Title: PALLD – Palladin, cytoskeletal associated protein, Chlorocebus sabaeus

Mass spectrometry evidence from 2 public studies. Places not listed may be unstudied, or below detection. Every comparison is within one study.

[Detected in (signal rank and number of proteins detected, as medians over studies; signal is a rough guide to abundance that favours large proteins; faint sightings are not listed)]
* COS-7 cells; rank 3100 of 7900 (1 study)
* Vero E6 cells (Chlorocebus sabaeus with Severe acute respiratory syndrome coronavirus 2); rank 2400 of 4300 (1 study)
* Vero E6 cells; rank 2500 of 4000 (1 study)